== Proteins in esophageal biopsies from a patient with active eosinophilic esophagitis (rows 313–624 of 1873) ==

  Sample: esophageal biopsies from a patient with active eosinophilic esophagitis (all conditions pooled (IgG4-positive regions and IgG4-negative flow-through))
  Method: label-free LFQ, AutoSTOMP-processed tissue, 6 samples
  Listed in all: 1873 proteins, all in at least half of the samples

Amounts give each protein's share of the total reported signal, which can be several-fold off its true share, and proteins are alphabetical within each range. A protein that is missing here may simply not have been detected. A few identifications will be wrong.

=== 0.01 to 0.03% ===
symbol	accession
ABCD3	P28288
ACAD9	Q9H845
ACLY	P53396
ACOX1	Q15067
ACTR1A	P61163
ACTR2	P61160
AGK	Q53H12
AHNAK2	Q8IVF2
ANXA11	P50995
AP1B1	Q10567
AP2A1	O95782
AP2M1	Q96CW1
AP3D1	O14617
APMAP	Q9HDC9
ARF4	P18085
ARF6	P62330
ARL1	P40616
ARMC9	Q7Z3E5
ARPC2	O15144
ARPC4	P59998
ASAH1	A0A1B0GUE3
ASPH	Q12797
ATP11B	Q9Y2G3
ATP5PB	P24539
ATP6V0D1	P61421
ATP6V1A	P38606
BCAP31	P51572
BLVRA	P53004
CAND1	Q86VP6
CAPN2	P17655
CAPNS1	P04632
CAPZA1	P52907
CAVIN1	Q6NZI2
CCT7	Q99832
CD59	P13987
CD81	P60033
CDH1	P12830
CDS2	O95674
CEACAM5	P06731
CHCHD3	Q9NX63
CKAP4	Q07065
CKMT1A	P12532
CNDP2	Q96KP4
CNP	P09543
COL18A1	P39060
COL6A2	P12110
COMT	P21964
COPE	O14579
COPG1	Q9Y678
CORO1C	Q9ULV4
COX4I1	P13073
CPPED1	Q9BRF8
CRYAB	P02511
CSE1L	P55060
CSNK1A1	P48729
CSTB	P04080
CTSB	P07858
CYB5R1	Q9UHQ9
CYC1	P08574
CYCS	P99999
CYFIP1	Q7L576
CYP51A1	Q16850
DARS1	P14868
DDB1	Q16531
DDRGK1	Q96HY6
DDX1	Q92499
DDX39B	Q13838
DDX3X	O00571
DHRS1	Q96LJ7
DHX9	Q08211
DIAPH1	O60610
DLD	P09622
DSG1	Q02413
EBP	Q15125
ECM1	Q16610
EIF2S3/EIF2S3B	P41091
EIF3A	Q14152
EIF3B	P55884
EIF3M	Q7L2H7
EIF4G1	Q04637
EIF4G2	P78344
EIF5A/EIF5AL1/EIF5A2	P63241
EMC1	Q8N766
ENSEMBL:ENSBTAP00000037665	ENSEMBL:ENSBTAP00000037665
EPPK1	P58107
EPX	P11678
ERMP1	Q7Z2K6
FAM83D	Q9H4H8
FAM83H	Q6ZRV2
FARSA	Q9Y285
FBL	P22087
FERMT2	Q96AC1
FGG	P02679
FKBP10	Q96AY3
FKBP9	O95302
FSCN1	Q16658
GCN1	Q92616
GLG1	Q92896
GLO1	Q04760
GNB1	P62873
GOLT1B	Q9Y3E0
GPD2	P43304
GRHPR	Q9UBQ7
GSTO1	P78417
H2BC14/H2BC15/H2BC9/…	Q99879
HACD3	Q9P035
HADH	Q16836
HADHB	P55084
HEXA	P06865
HEXB	P07686
HLA-C	P10321
HM13	Q8TCT9
HNRNPA1/HNRNPA1L2	P09651
HNRNPA2B1	P22626
HNRNPA3	P51991
HNRNPF	P52597
HNRNPU	Q00839
HRNR	Q86YZ3
HSD17B12	Q53GQ0
HSPA4	P34932
HSPD1	P10809
HYOU1	Q9Y4L1
IDH1	O75874
IFI16	Q16666
IGHA1	P01876
IGHG2	P01859
IGHG3	P01860
ILVBL	A1L0T0
IMMT	Q16891
ITGA5	P08648
ITPR3	Q14573
IVL	P07476
KIF5B	P33176
KPNA4	O00629
KPNA6/KPNA5	O60684
KRT73	Q86Y46
KRT80	Q6KB66
KRT81	Q14533
LETM1	O95202
LGALS3BP	Q08380
LMAN2	Q12907
LMNB1	P20700
LMNB2	Q03252
LMO7	Q8WWI1
LNPEP	Q9UIQ6
LRPPRC	P42704
LRRC59	Q96AG4
LTA4H	P09960
MACROH2A1	O75367
MAL2	Q969L2
MAN2A1	Q16706
MAOA	P21397
MAP1B	P46821
MAPK1	P28482
MATR3	P43243
METAP1	P53582
MMP14	P50281
MRC2	Q9UBG0
MTHFD1	P11586
MYADM	Q96S97
MYL6	P60660
MYO1D	O94832
NAGK	Q9UJ70
NAMPT	P43490
NCKAP1	Q9Y2A7
NDUFA13	Q9P0J0
NDUFA9	Q16795
NDUFS1	P28331
NDUFS2	O75306
NME2/NME1	P22392
NPEPPS	P55786
NPTN	Q9Y639
NQO1	P15559
OTUB1	Q96FW1
PAICS	P22234
PDGFRB	P09619
PDIA4	P13667
PDIA6	Q15084
PEBP1	P30086
PFKL	P17858
PFKP	Q01813
PFN1	P07737
PGAM1	P18669
PLP2	Q04941
PLS3	P13797
PLXNB2	O15031
POR	P16435
POSTN	Q15063
PPA1	Q15181
PPP1CB	P62140
PRDX3	P30048
PRDX4	Q13162
PRG2	P13727
PRKACB	P22694
PRPF8	Q6P2Q9
PSAP	P07602
PSMA2	P25787
PSMA4	P25789
PSMB2	P49721
PSMB3	P49720
PSMB7	Q99436
PSMD1	Q99460
PSMD13	Q9UNM6
PSMD2	Q13200
PSMD3	O43242
PSMD7	P51665
RAB11B/RAB11A	Q15907
RAB14	P61106
RAB25	P57735
RAB27B	O00194
RAB3D	O95716
RAB5B	P61020
RAB7A	P51149
RABGGTA	Q92696
RAC1/RAC3	P63000
RAN	P62826
RAP1B/RAP1BL	P61224
RARS1	P54136
RER1	O15258
RETSAT	Q6NUM9
RHOA	P61586
RPL11	P62913
RPL12	P30050
RPL17	P18621
RPL18	Q07020
RPL21	P46778
RPL23	P62829
RPL23A	P62750
RPL24	P83731
RPL27	P61353
RPL27A	P46776
RPL3	P39023
RPL4	P36578
RPL5	P46777
RPL6	Q02878
RPL8	P62917
RPL9	P32969
RPLP1	P05386
RPS10/RPS10P5	P46783
RPS15A	P62244
RPS16	P62249
RPS2	P15880
RPS20	P60866
RPS3A	P61247
RPS8	P62241
RPS9	P46781
RTN1	Q16799
RTN3	O95197
RUVBL1	Q9Y265
S100A10	P60903
S100A6	P06703
SAR1A	Q9NR31
SCIN	Q9Y6U3
SDCBP	O00560
SEC13	P55735
SEC23A	Q15436
SEC31A	O94979
SELENBP1	Q13228
SEPTIN7	Q16181
SERPINB1	P30740
SERPINB2	P05120
SERPINB3	P29508
SERPINE1	P05121
SERPINE2	P07093
SF3B1	O75533
SLC1A5	Q15758
SLC2A1	P11166
SLC3A2	P08195
SLC7A1	P30825
SND1	Q7KZF4
SPTBN1	Q01082
SQSTM1	Q13501
SSR1	P43307
STAT1	P42224
STOML2	Q9UJZ1
STT3A	P46977
TACSTD2	P09758
TALDO1	P37837
TAP1	Q03518
TAP2	Q03519
TAPBP	O15533
TFRC	P02786
THBS1	P07996
THY1	P04216
TM9SF3	Q9HD45
TM9SF4	Q92544
TMCO1	Q9UM00
TMED7	Q9Y3B3
TMED9	Q9BVK6
TMEM30A	Q9NV96
TMX1	Q9H3N1
TOMM40	O96008
TPI1	P60174
TPP1	O14773
TUBA4A	P68366
TUBB3	Q13509
TXN	P10599
TXNRD1	Q16881
U2AF2	P26368
UBE2L3/UBE2L5	P68036
UFL1	O94874
UGDH	O60701
UGGT1	Q9NYU2
UGP2	Q16851
UQCRC1	P31930
UQCRC2	P22695
UQCRFS1/UQCRFS1P1	P47985
VAPA	Q9P0L0
VCL	P18206
WARS1	P23381
XPO1	O14980
XRCC5	P13010